# Nuclear VCP-like (NVL), Gallus gallus

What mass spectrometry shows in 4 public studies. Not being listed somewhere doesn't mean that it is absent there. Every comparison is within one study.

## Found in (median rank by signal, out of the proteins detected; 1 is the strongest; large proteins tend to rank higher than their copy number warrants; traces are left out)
- midbrain	rank 2400 of 5800 (1 study)
- DT40 cells	rank 2300 of 5100 (2 studies, 2200 to 2400)
- bursa of Fabricius (Gallus gallus with Reticuloendotheliosis virus)	rank 2700 of 5600 (1 study)

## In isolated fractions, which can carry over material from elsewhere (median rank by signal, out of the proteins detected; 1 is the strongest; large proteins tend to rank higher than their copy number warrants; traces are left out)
- DT40 cells, chromatin	rank 1500 of 5700 (1 study)